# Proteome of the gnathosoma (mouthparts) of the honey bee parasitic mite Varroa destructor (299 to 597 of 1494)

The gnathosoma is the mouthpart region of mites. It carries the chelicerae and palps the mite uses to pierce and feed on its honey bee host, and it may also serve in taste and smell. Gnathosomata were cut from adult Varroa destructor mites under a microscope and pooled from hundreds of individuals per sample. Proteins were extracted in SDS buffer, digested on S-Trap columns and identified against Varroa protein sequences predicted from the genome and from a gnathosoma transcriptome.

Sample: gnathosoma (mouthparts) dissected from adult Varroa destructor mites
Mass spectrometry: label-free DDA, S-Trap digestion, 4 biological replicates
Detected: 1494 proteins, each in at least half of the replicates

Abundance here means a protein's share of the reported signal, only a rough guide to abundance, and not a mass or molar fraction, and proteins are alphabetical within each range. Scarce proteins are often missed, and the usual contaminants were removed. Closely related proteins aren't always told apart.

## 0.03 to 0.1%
XP_022643336.1 (uncharacterized protein LOC111242789 isoform X1); XP_022643748.1 (ATP synthase-coupling factor 6, mitochondrial-like); XP_022644688.1 (aspartate aminotransferase, cytoplasmic-like); XP_022644791.1 (40S ribosomal protein S3a-like); XP_022645465.1 (uncharacterized protein LOC111243734); XP_022645809.1 (cAMP-dependent protein kinase catalytic subunit alpha-like isoform X1); XP_022646251.1 (6-phosphogluconate dehydrogenase, decarboxylating-like isoform X1); XP_022646592.1 (laminin subunit alpha-1-like isoform X1); XP_022647118.1 (NADH dehydrogenase [ubiquinone] 1 alpha subcomplex subunit 2-like); XP_022647640.1 (circumsporozoite protein-like); XP_022649016.1 (uncharacterized protein LOC111245225); XP_022649351.1 (V-type proton ATPase subunit B); XP_022649450.1 (polycystic kidney disease protein 1-like 3); XP_022649852.1 (NADH dehydrogenase [ubiquinone] 1 alpha subcomplex subunit 7-like); XP_022650146.1 (regucalcin-like isoform X1); XP_022650404.1 (Na(+)/H(+) exchange regulatory cofactor NHE-RF2-like isoform X1); XP_022650462.1 (probable methylmalonate-semialdehyde dehydrogenase [acylating], mitochondrial); XP_022651557.1 (RNA-binding protein squid-like isoform X1); XP_022652170.1 (scavenger receptor class B member 1-like isoform X1); XP_022652833.1 (citrate lyase subunit beta-like protein, mitochondrial); XP_022652984.1 (plasma membrane calcium-transporting ATPase 2-like isoform X2); XP_022653151.1 (tropomodulin-like isoform X1); XP_022653159.1 (dnaJ homolog subfamily A member 1-like); XP_022653281.1 (uncharacterized protein LOC111247024); XP_022653807.1 (enoyl-CoA delta isomerase 2, mitochondrial-like); XP_022654854.1 (pyrimidodiazepine synthase-like); XP_022654885.1 (putative aminopeptidase W07G4.4 isoform X1).
XP_022654997.1 (signal recognition particle subunit SRP72-like isoform X1); XP_022655304.1 (40S ribosomal protein S4-like); XP_022655667.1 (glycine-rich cell wall structural protein 1.8-like); XP_022655981.1 (neutral alpha-glucosidase AB-like isoform X1); XP_022656469.1 (uncharacterized protein LOC111248413); XP_022656584.1 (AFG3-like protein 2 isoform X1); XP_022657680.1 (cuticle protein 14-like); XP_022659027.1 (cAMP-dependent protein kinase type II regulatory subunit-like); XP_022660079.1 (NADH dehydrogenase [ubiquinone] flavoprotein 1, mitochondrial-like); XP_022660606.1 (60S ribosomal protein L12-like); XP_022660963.1 (integrin alpha-PS1-like isoform X1); XP_022662853.1 (protein l(2)37Cc-like); XP_022663987.1 (uncharacterized protein LOC111251577); XP_022664528.1 (nucleoredoxin-like protein 2 isoform X1); XP_022665703.1 (40S ribosomal protein S10-like isoform X1); XP_022666453.1 (fasciclin-1-like); XP_022666494.1 (muscle LIM protein 1-like); XP_022667207.1 (thioredoxin reductase 2, mitochondrial-like isoform X1); XP_022667500.1 (40S ribosomal protein S16-like); XP_022667909.1 (probable NADH dehydrogenase [ubiquinone] flavoprotein 2, mitochondrial isoform X1); XP_022668077.1 (60S ribosomal protein L7-like); XP_022668380.1 (vesicle-associated membrane protein/synaptobrevin-binding protein-like); XP_022669071.1 (retinal dehydrogenase 1-like isoform X1); XP_022669259.1 (dynein light chain 2, cytoplasmic); XP_022669930.1 (epididymal secretory glutathione peroxidase-like); XP_022669958.1 (uncharacterized protein LOC111253944); XP_022670596.1 (cytochrome b-c1 complex subunit 8-like).
XP_022673526.1 (inorganic pyrophosphatase-like).

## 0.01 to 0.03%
XP_022643362.1 (40S ribosomal protein S17-like); XP_022643369.1 (histone H2A.V); XP_022643500.1 (WD repeat-containing protein 47-like isoform X1); XP_022643532.1 (40S ribosomal protein S8-like); XP_022643570.1 (60S ribosomal protein L13-like); XP_022643656.1 (zinc finger protein 512B-like); XP_022643803.1 (adenosylhomocysteinase-like); XP_022644107.1 (collagen alpha-5(IV) chain-like); XP_022644147.1 (reticulon-1-A-like); XP_022644160.1 (acyl-CoA dehydrogenase family member 9, mitochondrial-like isoform X1); XP_022644469.1 (kynurenine--oxoglutarate transaminase 3-like isoform X1); XP_022644595.1 (ras-related protein ORAB-1-like); XP_022644736.1 (spliceosome RNA helicase DDX39B-like); XP_022644792.1 (AP-1 complex subunit beta-1-like); XP_022644843.1 (40S ribosomal protein S15-like); XP_022645145.1 (calcium-binding mitochondrial carrier protein Aralar1-like isoform X1); XP_022645410.1 (insulin-like growth factor 2 mRNA-binding protein 1 isoform X1); XP_022645442.1 (ATP-dependent 6-phosphofructokinase-like isoform X2).
XP_022645599.1 (cystatin-B-like); XP_022645831.1 (band 4.1-like protein 3 isoform X1); XP_022645991.1 (uncharacterized protein LOC111243919); XP_022646011.1 (embryonal Fyn-associated substrate-like isoform X1); XP_022646224.1 (UMP-CMP kinase 2-like); XP_022646444.1 (cathepsin L1-like isoform X1); XP_022646476.1 (acetylcholinesterase-1-like); XP_022646543.1 (microtubule-associated protein RP/EB family member 1-like); XP_022646581.1 (peptide methionine sulfoxide reductase-like isoform X1); XP_022646628.1 (uncharacterized protein LOC111244149); XP_022646813.1 (acid ceramidase-like); XP_022646996.1 (hillarin-like isoform X1); XP_022647162.1 (uncharacterized protein LOC111244381); XP_022647188.1 (uncharacterized protein LOC111244395); XP_022647202.1 (ctenidin-3-like); XP_022647208.1 (60S ribosomal protein L5-A-like); XP_022647312.1 (40S ribosomal protein S7-like); XP_022647322.1 (proteasome subunit beta type-3-like).
XP_022647356.1 (calnexin-like isoform X1); XP_022647809.1 (calcium load-activated calcium channel-like); XP_022647825.1 (ras suppressor protein 1-like isoform X1); XP_022647959.1 (cinnamoyl-CoA reductase 2-like); XP_022647991.1 (tripeptidyl-peptidase 2-like); XP_022648291.1 (adenylyl cyclase-associated protein 1-like isoform X1); XP_022648627.1 (myosin heavy chain, non-muscle-like isoform X2); XP_022648650.1 (troponin T-like isoform X1); XP_022648671.1 (ubiquilin-1-like); XP_022648833.1 (very-long-chain enoyl-CoA reductase-like); XP_022649101.1 (high mobility group B protein 13-like); XP_022649177.1 (vacuolar protein sorting-associated protein 13-like isoform X1); XP_022649285.1 (glyoxalase domain-containing protein 4-like isoform X1); XP_022649311.1 (epididymal secretory protein E1-like); XP_022649320.1 (cuticle protein 14-like); XP_022649457.1 (calphotin-like); XP_022649767.1 (stomatin-like protein 2, mitochondrial isoform X1); XP_022649827.1 (cuticle protein 38-like).
XP_022650120.1 (proteasome subunit alpha type-6-like); XP_022650168.1 (uncharacterized protein LOC111245727 isoform X1); XP_022650197.1 (ras-related protein Rap-1b); XP_022650425.1 (NADH dehydrogenase [ubiquinone] 1 beta subcomplex subunit 7-like); XP_022650624.1 (uncharacterized protein LOC111245905 isoform X1); XP_022650682.1 (guanine nucleotide-binding protein subunit beta-2-like 1); XP_022650878.1 (cathepsin L1-like isoform X1); XP_022650916.1 (T-complex protein 1 subunit epsilon-like); XP_022651056.1 (dolichyl-diphosphooligosaccharide--protein glycosyltransferase subunit 1-like); XP_022651204.1 (glucose-6-phosphate 1-dehydrogenase-like isoform X1); XP_022651270.1 (NADH dehydrogenase [ubiquinone] iron-sulfur protein 4, mitochondrial-like isoform X1); XP_022651395.1 (ATP synthase subunit delta, mitochondrial-like); XP_022651642.1 (40S ribosomal protein S25-like); XP_022651668.1 (aldehyde dehydrogenase, dimeric NADP-preferring-like isoform X1); XP_022651706.1 (eukaryotic translation initiation factor 3 subunit D-like); XP_022651914.1 (unc-112-related protein-like isoform X1); XP_022652121.1 (uncharacterized protein LOC111246571 isoform X1); XP_022652290.1 (sulfotransferase 1C2-like).
XP_022652406.1 (isocitrate dehydrogenase); XP_022652573.1 (putative L-aspartate dehydrogenase); XP_022652662.1 (myophilin-like); XP_022652719.1 (60S ribosomal protein L18a-like); XP_022652884.1 (sulfhydryl oxidase 2-like isoform X1); XP_022653165.1 (ATP synthase subunit g, mitochondrial-like); XP_022653248.1 (adult-specific rigid cuticular protein 15.7-like); XP_022653309.1 (ras-related protein Rac1); XP_022653474.1 (proteasome subunit alpha type-5-like); XP_022653556.1 (probable aminopeptidase NPEPL1 isoform X1); XP_022653613.1 (nascent polypeptide-associated complex subunit alpha-like); XP_022653696.1 (40S ribosomal protein S3-like); XP_022653723.1 (uncharacterized protein LOC111247275); XP_022654090.1 (high mobility group protein DSP1-like); XP_022654163.1 (electron transfer flavoprotein-ubiquinone oxidoreductase, mitochondrial-like isoform X1); XP_022654208.1 (heterogeneous nuclear ribonucleoprotein H2-like isoform X2); XP_022654715.1 (60S ribosomal protein L24-like); XP_022654882.1 (succinate-semialdehyde dehydrogenase, mitochondrial-like isoform X1).
XP_022655008.1 (glutamate synthase 1); XP_022655042.1 (putative phospholipase B-like 2 isoform X1); XP_022655194.1 (eukaryotic translation initiation factor 5A-like); XP_022655226.1 (phosphoglucomutase-like); XP_022655414.1 (heterogeneous nuclear ribonucleoprotein Q-like isoform X1); XP_022655437.1 (histidine triad nucleotide-binding protein 1-like); XP_022655596.1 (lethal(2) giant larvae protein-like isoform X1); XP_022655937.1 (lambda-crystallin-like); XP_022656000.1 (uncharacterized protein LOC111248251); XP_022656019.1 (T-complex protein 1 subunit alpha-like); XP_022656087.1 (carbonic anhydrase 1-like isoform X2); XP_022656110.1 (UTP--glucose-1-phosphate uridylyltransferase-like); XP_022656223.1 (60S ribosomal protein L10-like isoform X1); XP_022656482.1 (GTP-binding nuclear protein Ran); XP_022656501.1 (thiosulfate sulfurtransferase/rhodanese-like domain-containing protein 1); XP_022656683.1 (uncharacterized protein LOC111248480); XP_022656694.1 (myosin heavy chain, muscle-like); XP_022657094.1 (peptidyl-prolyl cis-trans isomerase FKBP4-like).
XP_022657382.1 (cytoplasmic aconitate hydratase-like isoform X1); XP_022657402.1 (isochorismatase domain-containing protein 2-like isoform X1); XP_022657435.1 (40S ribosomal protein S19-like isoform X1); XP_022657950.1 (extensin-2-like isoform X1); XP_022658018.1 (apolipoprotein D-like); XP_022658137.1 (glycine-rich cell wall structural protein 1.8-like); XP_022658141.1 (caspase-3-like isoform X1); XP_022658161.1 (calcyclin-binding protein-like); XP_022658278.1 (hemicentin-1-like isoform X1); XP_022658379.1 (uncharacterized protein LOC111249154); XP_022658406.1 (rho GDP-dissociation inhibitor 1-like); XP_022658647.1 (adhesive plaque matrix protein-like isoform X1); XP_022658688.1 (elongation of very long chain fatty acids protein 7-like); XP_022658813.1 (nucleosome assembly protein 1-like 1 isoform X2); XP_022658929.1 (paramyosin-like isoform X3); XP_022659202.1 (peroxidase-like isoform X1); XP_022659238.1 (shematrin-like protein 3); XP_022659404.1 (uncharacterized serine-rich protein C215.13-like isoform X1).
XP_022659414.1 (adult-specific rigid cuticular protein 15.7-like); XP_022659579.1 (26S proteasome regulatory subunit 6B); XP_022659589.1 (dnaJ protein homolog 1-like isoform X1); XP_022659632.1 (T-complex protein 1 subunit beta-like); XP_022659874.1 (3'(2'),5'-bisphosphate nucleotidase 1-like isoform X1); XP_022660099.1 (ice-structuring glycoprotein-like); XP_022660109.1 (prolyl endopeptidase-like); XP_022660379.1 (40S ribosomal protein SA-like isoform X1); XP_022660506.1 (proteasome subunit beta type-2-like); XP_022660516.1 (26S proteasome regulatory subunit 7); XP_022660569.1 (tropomyosin-like); XP_022660754.1 (thioredoxin-1-like); XP_022660801.1 (60S ribosomal protein L10a-2-like); XP_022660880.1 (elongation factor 1-gamma-like); XP_022661062.1 (T-complex protein 1 subunit delta-like); XP_022661353.1 (contactin-like); XP_022661435.1 (plastin-1-like); XP_022661741.1 (60S ribosomal protein L11-like).
XP_022661869.1 (endophilin-A-like isoform X2); XP_022661887.1 (calpain-B-like isoform X1); XP_022662124.1 (barrier-to-autointegration factor-like); XP_022662392.1 (protein SCO1 homolog, mitochondrial-like); XP_022662595.1 (tensin-like isoform X1); XP_022662666.1 (uncharacterized protein LOC111250931 isoform X1); XP_022662742.1 (GTP:AMP phosphotransferase AK3, mitochondrial-like isoform X1); XP_022662805.1 (carbonyl reductase); XP_022662933.1 (beta-ureidopropionase-like); XP_022663189.1 (hydroxysteroid dehydrogenase-like protein 2); XP_022663253.1 (cytochrome b5-like); XP_022663351.1 (uncharacterized protein LOC111251224 isoform X1); XP_022663378.1 (60S ribosomal protein L31-like); XP_022663675.1 (adipocyte plasma membrane-associated protein-like); XP_022663719.1 (vesicle-fusing ATPase 1-like); XP_022663787.1 (very long-chain specific acyl-CoA dehydrogenase, mitochondrial-like isoform X1); XP_022663821.1 (soma ferritin-like isoform X1); XP_022663861.1 (40S ribosomal protein S13).
XP_022663900.1 (heat shock protein Hsp-16.1/Hsp-16.11-like isoform X2); XP_022663994.1 (digestive cysteine proteinase 2-like); XP_022664237.1 (uncharacterized protein LOC111251673 isoform X1); XP_022664605.1 (MICOS complex subunit MIC25-like isoform X1); XP_022664724.1 (sarcoplasmic calcium-binding proteins I, III, and IV-like); XP_022664808.1 (fatty acid synthase-like); XP_022664892.1 (actin-interacting protein 1-like isoform X1); XP_022664957.1 (dihydropteridine reductase-like isoform X1); XP_022665076.1 (carbonyl reductase); XP_022665128.1 (ryanodine receptor-like); XP_022665140.1 (NADH dehydrogenase [ubiquinone] 1 alpha subcomplex subunit 8-like); XP_022665173.1 (amphiphysin-like isoform X2); XP_022665210.1 (heterogeneous nuclear ribonucleoproteins A1 homolog); XP_022665327.1 (lon protease homolog, mitochondrial-like); XP_022665444.1 (NADH-cytochrome b5 reductase 2-like); XP_022665540.1 (integrin beta-PS-like); XP_022665601.1 (venom metalloproteinase antarease-like TtrivMP_A); XP_022665706.1 (protein NipSnap-like).
XP_022665948.1 (NADH dehydrogenase [ubiquinone] iron-sulfur protein 5-like); XP_022666048.1 (14-3-3 protein epsilon-like); XP_022666219.1 (uncharacterized protein LOC111252488); XP_022666220.1 (macrophage migration inhibitory factor-like); XP_022666440.1 (troponin C); XP_022666479.1 (uncharacterized protein LOC111252583); XP_022666531.1 (clathrin heavy chain 1-like); XP_022666865.1 (peroxisomal multifunctional enzyme type 2-like isoform X1); XP_022667116.1 (V-type proton ATPase subunit E-like); XP_022667129.1 (uncharacterized protein LOC111252851); XP_022667248.1 (carboxypeptidase Q-like isoform X1); XP_022667482.1 (26S proteasome regulatory subunit 8 isoform X1); XP_022667676.1 (dolichyl-diphosphooligosaccharide--protein glycosyltransferase 48 kDa subunit-like); XP_022667725.1 (probable nuclear transport factor 2); XP_022667789.1 (NADH dehydrogenase [ubiquinone] iron-sulfur protein 8, mitochondrial-like); XP_022668079.1 (glutathione S-transferase Mu 5-like); XP_022668193.1 (60S ribosomal protein L6-B-like isoform X1); XP_022668226.1 (60S acidic ribosomal protein P2-like isoform X1).
XP_022668441.1 (alanine--tRNA ligase, cytoplasmic-like isoform X2); XP_022668682.1 (epoxide hydrolase 1-like); XP_022668872.1 (serine hydroxymethyltransferase, cytosolic-like isoform X1); XP_022668899.1 (beta-parvin-like isoform X1); XP_022668923.1 (staphylococcal nuclease domain-containing protein 1-like); XP_022669049.1 (grpE protein homolog, mitochondrial-like isoform X1); XP_022669120.1 (heterogeneous nuclear ribonucleoprotein 27C-like); XP_022669171.1 (muscle LIM protein 1-like); XP_022669326.1 (sodium/calcium exchanger 3-like isoform X1); XP_022669337.1 (macrosialin-like isoform X1); XP_022669358.1 (polyadenylate-binding protein 4-like); XP_022669592.1 (glucokinase-like isoform X2); XP_022669632.1 (uncharacterized protein LOC111253826); XP_022669814.1 (NADH dehydrogenase [ubiquinone] 1 beta subcomplex subunit 8, mitochondrial-like); XP_022669981.1 (40S ribosomal protein S18); XP_022670118.1 (secernin-3-like isoform X2); XP_022670304.1 (T-complex protein 1 subunit theta-like); XP_022670336.1 (T-complex protein 1 subunit zeta-like).
XP_022670399.1 (succinate dehydrogenase cytochrome b560 subunit, mitochondrial-like); XP_022670478.1 (glycogenin-1-like isoform X4); XP_022670533.1 (uncharacterized protein LOC111254194 isoform X1); XP_022670539.1 (uncharacterized protein LOC111254201); XP_022670582.1 (myosin light chain kinase, smooth muscle-like, partial); XP_022670604.1 (titin-like isoform X1); XP_022670744.1 (putative defense protein 3); XP_022670962.1 (NADH dehydrogenase [ubiquinone] 1 beta subcomplex subunit 10-like); XP_022670963.1 (60S ribosomal protein L3-like); XP_022671063.1 (activator of 90 kDa heat shock protein ATPase homolog 1-like); XP_022671356.1 (14-3-3 protein zeta-like isoform X1); XP_022671415.1 (proliferation-associated protein 2G4-like); XP_022671572.1 (sex-regulated protein janus-A-like isoform X1); XP_022671620.1 (lysosomal alpha-glucosidase-like isoform X1); XP_022672078.1 (heat shock protein 75 kDa, mitochondrial-like); XP_022672122.1 (proteasome subunit alpha type-7-like); XP_022672446.1 (ras GTPase-activating protein-binding protein 2-like); XP_022672530.1 (uncharacterized protein LOC111255133).
XP_022672686.1 (NADH dehydrogenase [ubiquinone] iron-sulfur protein 6, mitochondrial-like); XP_022672901.1 (non-specific lipid-transfer protein-like isoform X1); XP_022673057.1 (calphotin-like); XP_022673100.1 (glutamine synthetase 2 cytoplasmic-like); XP_022673181.1 (LIM and SH3 domain protein 1-like); XP_022673236.1 (neuronal acetylcholine receptor subunit alpha-3-like); XP_022673268.1 (uncharacterized transmembrane protein DDB_G0289901-like isoform X2); XP_022673281.1 (ADP-ribosylation factor 1); XP_022673449.1 (protein ROP-like isoform X1); XP_022673466.1 (T-complex protein 1 subunit gamma-like).